TPR (Nucleoprotein TPR) in Bos taurus [E1BF47]

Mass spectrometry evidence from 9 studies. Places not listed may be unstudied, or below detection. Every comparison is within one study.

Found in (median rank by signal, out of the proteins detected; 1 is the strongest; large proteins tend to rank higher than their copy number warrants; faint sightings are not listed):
* MDBK cells [no. 67 of 3100 (1 study)]
* MDBK cells (Bos taurus with Caprine alphaherpesvirus 1) [no. 68 of 3100 (1 study)]
* testis [no. 120 of 4400 (1 study)]
* arcuate nucleus [no. 180 of 4300 (1 study)]
* kidney [no. 420 of 5200 (1 study)]
* rumen epithelium [no. 420 of 3000 (1 study)]
* anterior pituitary [no. 540 of 3800 (1 study)]
* peripheral blood lymphocytes [no. 620 of 1900 (1 study)]
* blastocyst [no. 840 of 2300 (1 study)]
* cumulus cells [no. 1000 of 2100 (1 study)]